# rpsC – Small ribosomal subunit protein uS3, Bordetella pertussis

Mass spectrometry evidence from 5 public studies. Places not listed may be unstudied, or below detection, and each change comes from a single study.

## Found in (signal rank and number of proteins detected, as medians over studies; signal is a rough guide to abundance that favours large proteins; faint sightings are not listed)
- cultured cells  no. 260 of 1500 (4 studies, 120 to 470)

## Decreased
- Bordetella pertussis Tohama I bacterial cells grown in Stainer-Scholte medium | JN1 rplN 5'-UTR mutant vs wild type | 2.1× (n=3)
- Bordetella pertussis Tohama I cells from batch bioreactor cultures in chemically defined Stainer-Scholte-derived medium | 18 h 45 min vs 12 h of batch culture | 1.5× (n=3)